## Bos taurus U4/U6 small nuclear ribonucleoprotein Prp31 (PRPF31)

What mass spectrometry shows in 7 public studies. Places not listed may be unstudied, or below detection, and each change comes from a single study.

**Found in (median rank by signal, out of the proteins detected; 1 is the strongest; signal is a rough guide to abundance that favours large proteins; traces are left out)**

submandibular gland | #1500 of 3100 (1 study)
anterior pituitary | #1700 of 3800 (1 study)
myoblasts | #2200 of 4800 (1 study)
testis | #2300 of 4400 (1 study)
kidney | #2800 of 5200 (1 study)
arcuate nucleus | #2800 of 4300 (1 study)

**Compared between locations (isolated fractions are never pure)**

endometrium vs oviduct, in Bos taurus decellularized extracellular matrix: 1.6x higher (n=10)